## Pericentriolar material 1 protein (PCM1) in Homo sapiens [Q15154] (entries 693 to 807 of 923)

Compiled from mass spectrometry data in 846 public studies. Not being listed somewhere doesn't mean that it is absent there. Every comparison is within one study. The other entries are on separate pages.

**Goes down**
- hypoxia vs normoxia, both at pH 6.4 [human SW1222 colorectal cancer cells]: 2.2x (n=3)
- acidic pH 6.4 vs pH 7.4, both in hypoxia [human SW1222 colorectal cancer cells]: 2.3x (n=3)
- SW620 vs SW480 cells [human SW620 colorectal adenocarcinoma cells vs human SW480 colorectal adenocarcinoma cells]: 1.3x (n=3)
- day 60 vs day 40 [intact dorsal forebrain-enriched telencephalic organoids grown from human H9 embryonic stem cells]: 1.4x (n=3)
- LPS + IFNγ (48 h) vs PBS control [PMA-differentiated human THP-1 macrophages]: 2.8x (n=4)
- doxycycline withdrawal for 6 days vs doxycycline maintained for 6 days [human TREx-293 cells with conditional Ku70 knockout (endogenous Ku70 knocked out, Ku70-HA expressed under doxycycline control)]: 2x (n=3)
- H2O2 (20 min) vs untreated [chromatin fraction of human U2OS cells]: 1.7x (n=4)
- H2O2 (60 min) vs untreated [chromatin fraction of human U2OS cells]: 4.7x (n=4)
- TBXT-inhibiting DARPin D4 vs control DARPin E3_5, both with non-targeting sgRNA [human UM-Chor1 chordoma cells expressing Cas9]: 1.6x (n=3)
- reconditioning with whole blood vs decellularized [tissue-engineered human veins]: 1.5x (n=15)
- 100 mM ethanol for 48 h vs untreated [human VL-17A cells (HepG2 derivative overexpressing alcohol dehydrogenase and CYP2E1)]: 2x (n=5)
- aging vs control [human WI-38 fibroblast cells]: 2.1x

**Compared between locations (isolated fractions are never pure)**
- nucleus vs cytoplasm in mock-infected cells [Homo sapiens cultured cells]: 28x higher (n=4)
- FOXJ1-positive vs FOXJ1-negative epithelium [laser-microdissected epithelial cells from human fallopian tube lesions and high-grade serous carcinoma]: 2.5x higher (n=25)
- fibroblasts vs iPSCs [Homo sapiens]: 1.6x lower (n=3)
- foreskin fibroblasts vs HS980 embryonic stem cells [Homo sapiens]: 1.6x lower (n=3)
- nuclear vs cytoplasmic fraction, mock-infected [Homo sapiens foreskin fibroblasts]: 3.4x higher (n=3)
- immortalized HCMEC/D3 cells vs primary HBMVEC [Homo sapiens]: 2x lower (n=3)
- nuclear fraction vs cytoplasmic fraction [Homo sapiens HEK293F cells]: 3.2x higher (n=4)
- microsomes vs cell lysate [human HEK293T cells expressing cleavable epitope-tagged REEP5]: 3.1x higher (n=3)
- microsomes vs cell lysate [human HEK293T cells expressing cleavable epitope-tagged SEC61b]: 4.6x higher (n=3)
- HepG2 cells vs PH5CH hepatocytes [Homo sapiens]: 1.9x higher (n=3)
- HLE cells vs PH5CH hepatocytes [Homo sapiens]: 2.3x higher (n=3)
- HT-29 cells vs iPSCs [Homo sapiens]: 2.7x lower (n=3)
- low-density vs normal-density neutrophils, both from G-CSF-treated donors [Homo sapiens]: 5.5x higher (n=6)
- MoVes vs small EVs [extracellular vesicles from human MDA-MB-231 breast cancer cells]: 2.5x lower (n=3)
- nucleus vs whole cell input [human neural stem cells]: 1.6x lower (n=4)
- nucleus vs cytosol [human neural stem cells]: 1.9x lower (n=4)

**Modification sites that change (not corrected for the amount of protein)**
- K1092 acetylation (Q15154): MS-275 (3 µM, 24 h) vs untreated [human HAP1 cells]: 1.4x higher (n=3)
- K1440 ubiquitylation (diGly remnant) (Q15154): GCN2 knockout vs AAVS1 control, both treated with azacytidine (4 h) [human HAP1 cells]: 3.6x higher (n=3)
- K399 ubiquitylation (GlyGly on lysine) (Q15154): atrial fibrillation vs sinus rhythm [left atrial appendage tissue of patients undergoing cardiac valve surgery]: 1.7x higher (n=3)
- K412 ubiquitylation (GlyGly on lysine) (Q15154): atrial fibrillation vs sinus rhythm [left atrial appendage tissue of patients undergoing cardiac valve surgery]: 2.1x higher (n=3)
- K492 ubiquitination (GlyGly-Lys) (Q15154): SARS-CoV-2 infection (24 h) vs mock [human A549-ACE2 cells]: 2.6x lower (n=4)
- K738 ubiquitylation (GlyGly on lysine) (Q15154): atrial fibrillation vs sinus rhythm [left atrial appendage tissue of patients undergoing cardiac valve surgery]: 1.8x higher (n=3)
- K786 acetylation (Q15154): HDAC3 knockout with catalytically inactive HDAC3 vs wild type [human HAP1 cells]: 1.7x higher (n=3)
- K841 ubiquitylation (GlyGly on lysine) (Q15154): atrial fibrillation vs sinus rhythm [left atrial appendage tissue of patients undergoing cardiac valve surgery]: 1.7x higher (n=3)
- K970 ubiquitination (GlyGly on lysine) (Q15154): serpinc1 overexpression vs control lentivirus [human HepG2 cells stably transduced with lentivirus]: 2.3x lower (n=3)
- S110 phosphorylation (Q15154): 30 min anti-IgM stimulation vs unstimulated, both with DMSO solvent [human BL-2 Burkitt lymphoma cells]: 1.3x lower (n=2)
- S110 phosphorylation (Q15154): Salmonella infection (30 min) vs uninfected [human HCT116 cells]: 1.6x lower (n=3)
- S110 phosphorylation (Q15154): Salmonella infection (2 h) vs uninfected [human HCT116 cells]: 1.7x lower (n=3)
- S110 phosphorylation (Q15154): activation for 6 h vs unstimulated [human Jurkat T cells]: 1.8x lower (n=3)
- S110 phosphorylation (Q15154): activation for 18 h vs unstimulated [human Jurkat T cells]: 1.7x lower (n=3)
- S110 phosphorylation (Q15154): MRTX1257 (24 h) vs DMSO [human MIA PaCa-2 pancreatic cancer cells]: 1.9x lower (n=4)
- S110 phosphorylation (Q15154): USP7 inhibitor (2 h) vs untreated [human retinal pigment epithelial cells]: 1.5x lower (n=3)
- S110 phosphorylation (Q15154): DYRK1B-SFB overexpression (doxycycline, 36 h) vs DYRK1B control line [human RPE1 epithelial cells]: 1.7x lower (n=2)
- S110 phosphorylation (Q15154): DYRK1A(WT)-SFB overexpression vs parental [human RPE-1 retinal pigment epithelial cells]: 2.6x lower (n=4)
- S110 phosphorylation (Q15154): kinase-dead DYRK1A(K188R)-SFB vs wild-type DYRK1A-SFB overexpression [human RPE-1 retinal pigment epithelial cells]: 2.8x higher (n=4)
- S116 phosphorylation (Q15154): CT45 siRNA vs control siRNA, carboplatin [human 59M ovarian cancer cells]: 1.9x lower (n=4)
- S116 phosphorylation (Q15154): cisplatin for 24 h vs untreated, V5 control cells [human OVCAR5 ovarian cancer cells]: 2.9x higher (n=4)
- S116 phosphorylation (Q15154): cisplatin for 24 h vs untreated, V5-CT45 cells [human OVCAR5 ovarian cancer cells]: 2.8x higher (n=4)
- S116 phosphorylation (Q15154): okadaic acid vs untreated [human retinal pigment epithelial cells]: 1.4x higher (n=3)
- S116 phosphorylation (Q15154): DYRK1B-SFB overexpression (doxycycline, 36 h) vs DYRK1B control line [human RPE1 epithelial cells]: 2.8x lower (n=2)
- S116 phosphorylation (Q15154): DYRK1A(WT)-SFB overexpression vs parental [human RPE-1 retinal pigment epithelial cells]: 1.7x lower (n=4)
- S116 phosphorylation (Q15154): kinase-dead DYRK1A(K188R)-SFB vs wild-type DYRK1A-SFB overexpression [human RPE-1 retinal pigment epithelial cells]: 1.7x higher (n=4)
- S116 and/or S119 phosphorylation (Q15154): LB-100 (4 µM, 12 h) vs untreated [human SW-480 colorectal adenocarcinoma cells]: 5.2x lower (n=4)
- S1187 phosphorylation (Q15154): hypoxia and glucose deprivation vs normoxia and glucose-replete [human 5637 bladder cancer cells]: 1.9x higher (n=3)
- S1188 phosphorylation (Q15154): 10% serum (10 min) vs untreated [human HaCaT cells]: 51x higher (n=4)
- S1188 phosphorylation (Q15154): vvDD-IL2 vaccinia virus infection vs mock [human PANC-1 pancreatic carcinoma cells]: 1.6x higher (n=4)
- S1188 phosphorylation (Q15154): LB-100 (4 µM, 12 h) vs untreated [human SW-480 colorectal adenocarcinoma cells]: 3.2x lower (n=4)
- S1188 phosphorylation (Q15154): lipid-tethered Siglec-9 glycopolypeptide vs vehicle, both with LPS for 5 min [CMAS knockout THP-1 macrophages stimulated with LPS]: 1.5x higher (n=3)
- S119 phosphorylation (Q15154): CT45 siRNA vs control siRNA, carboplatin [human 59M ovarian cancer cells]: 1.9x lower (n=4)
- S119 phosphorylation (Q15154): brigatinib (2.5 µM, 24 h) vs untreated [human OVCAR-8 ovarian cancer cells]: 1.5x higher (n=3)
- S119 phosphorylation (Q15154): okadaic acid vs untreated [human retinal pigment epithelial cells]: 1.7x higher (n=3)
- S119 phosphorylation (Q15154): DYRK1B-SFB overexpression (doxycycline, 36 h) vs DYRK1B control line [human RPE1 epithelial cells]: 2.5x lower (n=2)
- S121 phosphorylation (Q15154): MRTX1257 (24 h) vs DMSO [human SW837 colorectal cancer cells]: 1.4x higher (n=4)
- S1229 phosphorylation (Q15154): 10% serum (10 min) vs untreated [human ML-1 cells]: 4.9x higher (n=4)
- S1231 phosphorylation (Q15154): 10% serum (10 min) vs untreated [human HaCaT cells]: 2x higher (n=4)
- S1231 phosphorylation (Q15154): MRTX1257 (24 h) vs DMSO [human MIA PaCa-2 pancreatic cancer cells]: 1.3x lower (n=4)
- S1231 phosphorylation (Q15154): vvDD-IL2 vaccinia virus infection vs mock [human PANC-1 pancreatic carcinoma cells]: 1.4x higher (n=4)
- S1231 phosphorylation (Q15154): USP7 inhibitor (2 h) vs untreated [human retinal pigment epithelial cells]: 1.5x higher (n=3)
- S1231 phosphorylation (Q15154): okadaic acid vs untreated [human retinal pigment epithelial cells]: 1.4x higher (n=3)
- S1231 phosphorylation (Q15154): DYRK1A(WT)-SFB overexpression vs parental [human RPE-1 retinal pigment epithelial cells]: 1.8x lower (n=4)
- S1231 phosphorylation (Q15154): kinase-dead DYRK1A(K188R)-SFB vs wild-type DYRK1A-SFB overexpression [human RPE-1 retinal pigment epithelial cells]: 1.7x higher (n=4)
- S1283 phosphorylation (Q15154): 30 min anti-IgM stimulation vs unstimulated, both with DMSO solvent [human BL-2 Burkitt lymphoma cells]: 2.7x higher (n=2)
- S1283 phosphorylation (Q15154): bFGF (50 ng/ml, 5 min) vs PBS, both with DMSO pretreatment [human D425 medulloblastoma cells]: 2.6x higher (n=3)
- S1283 phosphorylation (Q15154): bFGF (50 ng/ml, 5 min) vs PBS, both with Prostetin pretreatment [human D425 medulloblastoma cells]: 2.5x higher (n=3)
- S1283 phosphorylation (Q15154): 10% serum (10 min) vs untreated [human DLD-1 cells]: 4.6x higher (n=4)
- S1283 phosphorylation (Q15154): 10% serum (10 min) vs untreated [human MIA PaCa-2 cells]: 2.9x higher (n=4)
- S1283 phosphorylation (Q15154): DYRK1A(WT)-SFB overexpression vs parental [human RPE-1 retinal pigment epithelial cells]: 1.9x lower (n=4)
- S1283 phosphorylation (Q15154): kinase-dead DYRK1A(K188R)-SFB vs wild-type DYRK1A-SFB overexpression [human RPE-1 retinal pigment epithelial cells]: 2x higher (n=4)
- S1283 phosphorylation (Q15154): SCF (8 min) vs untreated [human skin-derived mast cells cultured from skin]: quantified only in SCF 8 min (n=3)
- S1283 phosphorylation (Q15154): SCF (30 min) vs untreated [human skin-derived mast cells cultured from skin]: quantified only in SCF 30 min (n=3)
- S1283 phosphorylation (Q15154): SCF (8 min) vs untreated [human skin-derived mast cells cultured from foreskin tissue]: quantified only in SCF 8 min (n=3)
- S1283 phosphorylation (Q15154): SCF (30 min) vs untreated [human skin-derived mast cells cultured from foreskin tissue]: quantified only in SCF 30 min (n=3)
- S1283 phosphorylation (Q15154): LB-100 (4 µM, 12 h) vs untreated [human SW-480 colorectal adenocarcinoma cells]: 4.4x higher (n=4)
- S1287 phosphorylation (Q15154): 30 min anti-IgM stimulation vs unstimulated, both with DMSO solvent [human BL-2 Burkitt lymphoma cells]: 2.1x higher (n=2)
- S1290 phosphorylation (Q15154): 30 min anti-IgM stimulation vs unstimulated, both with DMSO solvent [human BL-2 Burkitt lymphoma cells]: 1.5x higher (n=2)
- S1304 phosphorylation (Q15154): vvDD-IL2 vaccinia virus infection vs mock [human PANC-1 pancreatic carcinoma cells]: 1.5x lower (n=4)
- S1304 phosphorylation (Q15154): USP7 inhibitor (2 h) vs untreated [human retinal pigment epithelial cells]: 1.7x higher (n=3)
- S1304 phosphorylation (Q15154): USP7 inhibitor (4 h) vs untreated [human retinal pigment epithelial cells]: 1.6x higher (n=2)
- S1304 phosphorylation (Q15154): okadaic acid vs untreated [human retinal pigment epithelial cells]: 1.9x higher (n=3)
- S1318 phosphorylation (Q15154): 10% serum (10 min) vs untreated [human DLD-1 cells]: 6.8x higher (n=4)
- S1318 phosphorylation (Q15154): 10% serum (10 min) vs untreated [human ML-1 cells]: 8.1x higher (n=4)
- S1335 phosphorylation (Q15154): 30 min anti-IgM stimulation vs unstimulated, both with DMSO solvent [human BL-2 Burkitt lymphoma cells]: 3.4x higher (n=2)
- S1335 phosphorylation (Q15154): 10% serum (10 min) vs untreated [human cardiac myocytes (HCM) in culture]: 5.9x higher (n=4)
- S1335 phosphorylation (Q15154): 10% serum (10 min) vs untreated [human DLD-1 cells]: 5.6x higher (n=4)
- S1335 phosphorylation (Q15154): 10% serum (10 min) vs untreated [human HaCaT cells]: 7x higher (n=4)
- S1335 phosphorylation (Q15154): 10% serum (10 min) vs untreated [human ML-1 cells]: 4.5x higher (n=4)
- S1335 phosphorylation (Q15154): USP7 inhibitor (2 h) vs untreated [human retinal pigment epithelial cells]: 2.1x higher (n=3)
- S1335 phosphorylation (Q15154): USP7 inhibitor (4 h) vs untreated [human retinal pigment epithelial cells]: 2x higher (n=2)
- S1335 phosphorylation (Q15154): okadaic acid vs untreated [human retinal pigment epithelial cells]: 4x higher (n=3)
- S1335 phosphorylation (Q15154): LB-100 (4 µM, 12 h) vs untreated [human SW-480 colorectal adenocarcinoma cells]: 3x higher (n=4)
- S1335 phosphorylation (Q15154): lipid-tethered Siglec-9 glycopolypeptide vs vehicle, both with LPS for 5 min [CMAS knockout THP-1 macrophages stimulated with LPS]: 1.3x higher (n=3)
- S1435 phosphorylation (Q15154): 30 min anti-IgM stimulation vs unstimulated, both with DMSO solvent [human BL-2 Burkitt lymphoma cells]: 4x higher (n=2)
- S1435 phosphorylation (Q15154): MRTX1257 (24 h) vs DMSO [human NCI-H358 lung cancer cells]: 3.4x lower (n=4)
- S1435 phosphorylation (Q15154): MRTX1257 (72 h) vs DMSO [human NCI-H358 lung cancer cells]: 1.6x lower (n=4)
- S1435 phosphorylation (Q15154): vvDD-IL2 vaccinia virus infection vs mock [human PANC-1 pancreatic carcinoma cells]: 1.5x higher (n=4)
- S1435 phosphorylation (Q15154): okadaic acid vs untreated [human retinal pigment epithelial cells]: 2.3x higher (n=3)
- S1435 phosphorylation (Q15154): LB-100 (4 µM, 12 h) vs untreated [human SW-480 colorectal adenocarcinoma cells]: 4x higher (n=4)
- S1435 phosphorylation (Q15154): lipid-tethered Siglec-9 glycopolypeptide vs vehicle, both with LPS for 5 min [CMAS knockout THP-1 macrophages stimulated with LPS]: 1.4x higher (n=3)
- S1536 phosphorylation (Q15154): vvDD-IL2 vaccinia virus infection vs mock [human PANC-1 pancreatic carcinoma cells]: 1.5x higher (n=4)
- S1730 phosphorylation (Q15154): activation for 6 h vs unstimulated [human Jurkat T cells]: 1.8x lower (n=3)
- S1730 phosphorylation (Q15154): M2a (M-CSF, then IL-4 and IL-13) vs M1 (GM-CSF, then LPS and IFN-γ) [primary human monocyte-derived macrophages differentiated in vitro from blood CD14+ monocytes]: 3.4x higher (n=4)
- S1730 phosphorylation (Q15154): okadaic acid vs untreated [human retinal pigment epithelial cells]: 1.6x lower (n=3)
- S1730 phosphorylation (Q15154): 4 days vs 0 min of differentiation [human pluripotent stem cells differentiating into cerebral organoids]: 1.8x higher (n=4)